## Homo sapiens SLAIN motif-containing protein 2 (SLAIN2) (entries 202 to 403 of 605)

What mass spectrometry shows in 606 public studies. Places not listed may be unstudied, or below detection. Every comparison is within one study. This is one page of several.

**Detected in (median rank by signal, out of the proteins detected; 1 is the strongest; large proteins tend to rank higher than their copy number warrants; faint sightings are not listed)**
* soleus muscle | rank 3000 of 5800 (1 study)
* endothelial colony forming cells | rank 3600 of 8300 (1 study)
* testis | rank 3000 of 5700 (1 study)
* MIA PaCa-2 cells | rank 3300 of 7000 (3 studies, 2900 to 4400)
* Huh7 cells (Homo sapiens with Severe acute respiratory syndrome coronavirus 2) | rank 3000 of 5900 (2 studies, 2500 to 3500)
* cancer cell lines | rank 3300 of 7300 (1 study)
* Huh7 cells | rank 3400 of 7600 (7 studies, 3000 to 3700)
* pericytes (Homo sapiens with Severe acute respiratory syndrome coronavirus 2) | rank 3200 of 6500 (1 study)
* embryoid bodies | rank 3300 of 7200 (1 study)
* DAOY cells | rank 3000 of 5900 (2 studies, 3000 to 3100)
* monocyte-derived mature dendritic cells (Homo sapiens with Human alphaherpesvirus 2) | rank 2500 of 3900 (1 study)
* DLD-1 cells | rank 3500 of 7800 (4 studies, 3200 to 4400)
* iPSC-derived midbrain dopaminergic neurons | rank 3300 of 6800 (2 studies, 2900 to 3700)
* JHOC-5 cells | rank 3300 of 6900 (2 studies, 2900 to 3700)
* bone marrow mesenchymal stromal cells | rank 3000 of 5800 (1 study)
* HK-2 cells (Homo sapiens with Severe acute respiratory syndrome coronavirus 2) | rank 2600 of 4300 (1 study)
* HEK293A cells | rank 2600 of 4400 (1 study)
* pericytes (Homo sapiens with Human immunodeficiency virus 1 with Severe acute respiratory syndrome coronavirus 2) | rank 3200 of 6500 (1 study)
* LNCaP cells | rank 3200 of 6300 (4 studies, 1600 to 3400)
* 1BR3-hTERT cells | rank 3400 of 7400 (1 study)
* KM12 cells | rank 3300 of 6700 (1 study)
* HCT116 cells | rank 3300 of 6700 (17 studies, middle half 3100 to 3600)
* lung tumor | rank 3300 of 6800 (2 studies, 2800 to 3900)
* prostate cancer organoids | rank 3400 of 7100 (1 study)
* keratinocytes | rank 2600 of 4200 (4 studies, 2000 to 3200)
* D283 Med cells | rank 4000 of 9600 (1 study)
* memory T cells | rank 3000 of 5500 (1 study)
* dermal fibroblasts | rank 3100 of 5700 (5 studies, 1100 to 3900)
* pancreatic tumor | rank 3700 of 8200 (2 studies, 2700 to 4700)
* SNU-423 cells | rank 3300 of 6600 (1 study)
* BT40 cells | rank 2800 of 4600 (1 study)
* ARPE-19 cells | rank 3300 of 6600 (2 studies, 3300 to 3400)
* SK-MEL-28 cells | rank 4300 of 11000 (1 study)
* epidermis of skin equivalent | rank 2500 of 3700 (1 study)
* monocyte-derived mature dendritic cells | rank 2600 of 3800 (1 study)
* T cells | rank 3000 of 5100 (3 studies, 2900 to 3100)
* lung | rank 4100 of 9800 (2 studies)
* HEK293T cells | rank 3500 of 7200 (16 studies, middle half 3300 to 4100)
* EOL-1 cells | rank 3200 of 5900 (1 study)
* 293T cells (Homo sapiens with Severe acute respiratory syndrome coronavirus 2) | rank 3600 of 7600 (1 study)
* iPSC-derived neurons | rank 3600 of 7500 (4 studies, 3200 to 4300)
* dermal microvascular endothelial cells | rank 3400 of 6700 (2 studies, 3400 to 3500)
* skin organoid epidermis | rank 3500 of 7100 (1 study)
* skin | rank 3000 of 5200 (1 study)
* CD4+CCR6+ T cells | rank 3000 of 5000 (1 study)
* monocyte-derived mature dendritic cells (Homo sapiens with Human alphaherpesvirus 1) | rank 2600 of 3900 (1 study)
* BT-20 cells | rank 3800 of 8100 (1 study)
* NCI-H660 cells | rank 4100 of 9500 (1 study)
* DKFZ-BT66 cells | rank 3200 of 5700 (1 study)
* KGN cells | rank 2800 of 4600 (2 studies, 2500 to 3100)
* NB4 cells | rank 3300 of 6000 (1 study)
* AsPC-1 cells | rank 3500 of 6700 (1 study)
* heart left ventricle | rank 3500 of 6800 (2 studies, 3300 to 3700)
* DKFZ-BT40 cells | rank 3200 of 5600 (1 study)
* 293T cells | rank 3700 of 7600 (1 study)
* PSN1 cells | rank 4000 of 8900 (1 study)
* pancreatic neuroendocrine neoplasm | rank 3600 of 7000 (1 study)
* PNT1A cells | rank 3100 of 5300 (1 study)
* HEK293 cells | rank 3600 of 7100 (24 studies, middle half 3400 to 3900)
* lymphoma cell lines | rank 4100 of 9100 (1 study)
* jejunal mucosa | rank 3400 of 6400 (1 study)
* monocyte-derived macrophages | rank 3200 of 5800 (3 studies, 3100 to 3300)
* SU.86.86 cells | rank 3800 of 7900 (1 study)
* IGROV1 cells | rank 3100 of 5200 (1 study)
* Kasumi-1 cells | rank 2900 of 4500 (3 studies, 2500 to 3600)
* HT-1080 cells | rank 4000 of 8500 (2 studies, 3800 to 4100)
* Huh7 cells (Homo sapiens with MERS coronavirus) | rank 3600 of 6900 (1 study)
* organotypic epidermis | rank 3500 of 6700 (1 study)
* Ishikawa cells | rank 3600 of 6800 (1 study)
* KURAMOCHI cells | rank 3100 of 5100 (1 study)
* MCF-7 cells | rank 3700 of 7300 (14 studies, middle half 3300 to 4000)
* jejunal enterocytes | rank 3400 of 6200 (1 study)
* QBI-293 cells | rank 3600 of 7000 (1 study)
* OCI-AML3 cells | rank 3100 of 5200 (2 studies, 2300 to 4000)
* H460 cells | rank 3500 of 6500 (1 study)
* induced pluripotent stem cells | rank 3800 of 7800 (8 studies, middle half 3700 to 4000)
* A549-ACE2 cells (Homo sapiens with Severe acute respiratory syndrome coronavirus 2) | rank 3400 of 6000 (2 studies)
* 2-cell embryo | rank 3400 of 6100 (1 study)
* articular chondrocytes | rank 3700 of 7200 (1 study)
* hepatic stellate cells | rank 3500 of 6400 (1 study)
* A549 cells (Homo sapiens with Severe acute respiratory syndrome coronavirus 2) | rank 3400 of 6000 (2 studies, 3100 to 3700)
* RPTEC/TERT1 cells | rank 2800 of 4000 (1 study)
* renal proximal tubular epithelial cells (Homo sapiens with BK polyomavirus) | rank 3800 of 7500 (1 study)
* A549 cells | rank 3800 of 7400 (14 studies, middle half 3500 to 4100)
* transplanted colon organoids | rank 3000 of 4700 (1 study)
* renal proximal tubular epithelial cells | rank 3800 of 7500 (1 study)
* SET-2 cells | rank 3400 of 5900 (1 study)
* OVSAHO cells | rank 3100 of 5000 (1 study)
* cultured adipocytes | rank 3400 of 6000 (1 study)
* EBC-1 cells | rank 3700 of 7100 (1 study)
* OCI-AML2 cells | rank 3200 of 5200 (2 studies, 2400 to 4000)
* A1847 cells | rank 3000 of 4400 (1 study)
* breast tumor | rank 3100 of 4900 (3 studies, 2600 to 3400)
* A431 cells | rank 4000 of 8000 (2 studies, 3700 to 4300)
* urinary bladder | rank 3000 of 4600 (1 study)
* VCaP cells | rank 3600 of 6300 (2 studies, 3400 to 3700)
* Flp-In 293 cells | rank 3900 of 7700 (1 study)
* HEL92.1.7 cells | rank 3400 of 5800 (1 study)
* LPS141 cells | rank 4100 of 8200 (1 study)
* Caco-2 cells | rank 3700 of 6800 (3 studies, 3400 to 4700)
* BT-474 cells | rank 3500 of 6100 (3 studies, 2500 to 4200)
* embryonic stem cells | rank 4300 of 9000 (3 studies, 2500 to 4900)
* HepG2 cells | rank 4000 of 7800 (10 studies, middle half 3000 to 4200)
* Merkel cell carcinoma xenograft tumor (Homo sapiens with Mus musculus) | rank 4700 of 11000 (1 study)
* BT-549 cells | rank 3900 of 7200 (2 studies, 3800 to 4000)
* A549-ACE2 cells (Homo sapiens with Severe acute respiratory syndrome-related coronavirus) | rank 3400 of 5700 (1 study)
* MV4-11 cells | rank 3800 of 7000 (4 studies, 3000 to 4100)
* Burkitt lymphoma tumor | rank 3200 of 4900 (1 study)
* SEM cells | rank 4100 of 8100 (1 study)
* synovial membrane | rank 3800 of 7000 (1 study)
* leukemic stem/progenitor cells | rank 4100 of 7800 (1 study)
* RCC4 cells | rank 3700 of 6300 (1 study)
* PC-3 cells | rank 4000 of 7500 (5 studies, 3500 to 4700)
* U1 cells (Homo sapiens with Human immunodeficiency virus 1) | rank 3700 of 6400 (1 study)
* Caco-2 cells (Homo sapiens with Severe acute respiratory syndrome coronavirus 2) | rank 3700 of 6300 (2 studies, 2700 to 4700)
* HT-29 cells | rank 4200 of 8300 (4 studies, 2900 to 5000)
* colorectal tumor | rank 4600 of 10000 (1 study)
* low-grade serous ovarian carcinoma cell lines | rank 3400 of 5500 (1 study)
* naive T cells | rank 3400 of 5400 (1 study)
* induced hepatocytes | rank 3600 of 5900 (1 study)
* AML cells | rank 3500 of 5700 (1 study)
* A549 cells (Homo sapiens with Influenza A virus) | rank 4400 of 8800 (2 studies, 3700 to 5100)
* OCI-AML5 cells | rank 3600 of 5900 (1 study)
* CD8+ CAR-T cells | rank 3800 of 6400 (1 study)
* liver | rank 3800 of 6600 (2 studies, 2900 to 4800)
* cancer-associated fibroblasts | rank 3900 of 6700 (2 studies, 3400 to 4400)
* right atrium | rank 3400 of 5200 (1 study)
* trophectoderm-like cells | rank 4400 of 8600 (1 study)
* valve interstitial cells | rank 4200 of 7600 (1 study)
* iPSC-derived macrophages | rank 4100 of 7200 (2 studies, 2500 to 5600)
* WM239A cells | rank 4100 of 7200 (1 study)
* U251 cells | rank 3900 of 6500 (2 studies, 3500 to 4300)
* intestinal organoid monolayers (Homo sapiens with microbial community) | rank 3800 of 6300 (1 study)
* BE(2)-C cells | rank 4100 of 7400 (1 study)
* A549-ACE2 cells | rank 3700 of 6000 (2 studies, 3700 to 3800)
* SW480 cells | rank 4300 of 7900 (5 studies, 3000 to 5400)
* OCI-Ly1 cells | rank 4300 of 7900 (1 study)
* NALM-6 cells | rank 4400 of 8100 (1 study)
* iPSC-derived cardiomyocytes | rank 5100 of 11000 (1 study)
* liver sinusoidal endothelial cells | rank 4000 of 6800 (1 study)
* iPSC-derived midbrain progenitor cells | rank 4000 of 6700 (1 study)
* GSC456 glioblastoma stem cells | rank 4100 of 7000 (1 study)
* iPSC-derived microglia | rank 3900 of 6500 (1 study)
* left ventricle | rank 4000 of 6700 (2 studies, 3500 to 4500)
* T-ALL cells | rank 4200 of 7500 (1 study)
* T-REx-293 cells | rank 4600 of 8900 (1 study)
* cardiac organoids | rank 4000 of 6600 (1 study)
* KG-1a cells | rank 3800 of 6000 (1 study)
* A375R cells | rank 3700 of 5600 (1 study)
* Hep3B2.1-7 cells | rank 4000 of 6600 (1 study)
* pericytes | rank 4000 of 6500 (1 study)
* choroid plexus organoids | rank 3900 of 6300 (1 study)
* SKM-1 cells | rank 3800 of 6000 (1 study)
* MDA-MB-468 cells | rank 4100 of 6700 (3 studies, 2200 to 4400)
* pancreatic stroma | rank 3600 of 5300 (1 study)
* head and neck squamous cell carcinoma tumor | rank 4800 of 9200 (1 study)
* PANC-1 cells | rank 4200 of 7200 (4 studies, 3700 to 4400)
* SW620 cells | rank 4300 of 7300 (2 studies, 4100 to 4400)
* HEK293 Flp-In cells | rank 4600 of 8400 (1 study)
* HUVEC-CS cells | rank 3900 of 5900 (1 study)
* mobilized peripheral blood CD34+ cells | rank 4600 of 8300 (1 study)
* double-positive cells | rank 3800 of 5800 (1 study)
* Calu-3 cells | rank 4400 of 7400 (2 studies, 3700 to 5100)
* SW1990 cells | rank 4300 of 7000 (1 study)
* MEG-01 cells | rank 4300 of 7300 (2 studies, 4100 to 4600)
* skin tumor | rank 4100 of 6500 (1 study)
* KM12SM cells | rank 4200 of 6700 (1 study)
* Ramos cells | rank 4200 of 6600 (1 study)
* kidney cortex | rank 4100 of 6200 (1 study)
* enteroids | rank 4100 of 6300 (1 study)
* pancreas | rank 4100 of 6200 (1 study)
* KM12C cells | rank 4300 of 6800 (1 study)
* KM12L4a cells | rank 3900 of 5600 (1 study)
* MEL202 R625G-DEG cells | rank 4600 of 7900 (1 study)
* SD-1 cells | rank 4000 of 5700 (1 study)
* neural progenitor cells | rank 4300 of 6700 (2 studies, 4000 to 4700)
* cultured cancer cells | rank 4800 of 8300 (1 study)
* K029A cells | rank 4200 of 6300 (1 study)
* LS174T cells | rank 4100 of 6000 (1 study)
* liver spheroids | rank 4100 of 5900 (1 study)
* SW1463 cells | rank 4900 of 8600 (1 study)
* midbrain organoids | rank 4200 of 6300 (1 study)
* liver metastasis | rank 4500 of 7000 (1 study)
* gastric cancer cell lines | rank 4700 of 7500 (1 study)
* Mast97 cells | rank 5000 of 8700 (1 study)
* Huh7 cells (Homo sapiens with SARS coronavirus) | rank 4300 of 6500 (1 study)
* iPSC-derived cardiac cells | rank 4500 of 6800 (1 study)
* LS1034 cells | rank 4900 of 7900 (1 study)
* iPSC-derived endothelial cells | rank 4600 of 6700 (1 study)
* COR-L24 cells | rank 5200 of 8500 (1 study)
* iPSC-derived neuronal cells | rank 5000 of 7600 (1 study)
* KYSE-270 cells | rank 5200 of 8300 (1 study)
* MAST109 cells | rank 5400 of 8700 (1 study)
* Calu-3 cells (Homo sapiens with Severe acute respiratory syndrome coronavirus 2) | rank 5000 of 7400 (3 studies, 3700 to 5200)
* KCNR cells | rank 5900 of 8700 (1 study)

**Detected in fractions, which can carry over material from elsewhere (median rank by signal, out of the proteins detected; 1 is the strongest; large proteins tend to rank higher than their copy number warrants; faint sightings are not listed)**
* seminal plasma, extracellular vesicles | rank 250 of 2200 (1 study)
* KE-37 cells, centrosomes | rank 310 of 3000 (1 study)
* foreskin fibroblasts, cytoplasm | rank 940 of 5900 (1 study)
* fibroblasts, organelles (Homo sapiens with Murine respirovirus) | rank 1300 of 6700 (1 study)
* fibroblasts, organelles | rank 1500 of 6700 (1 study)

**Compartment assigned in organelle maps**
* nucleus (UniProt gives cytoplasm and cytoskeleton) | NCI-H1568 cells, NCI-H1975 cells, HEK293 cells
* cytosol, including cytoskeleton | HCC827 cells, NCI-H322 cells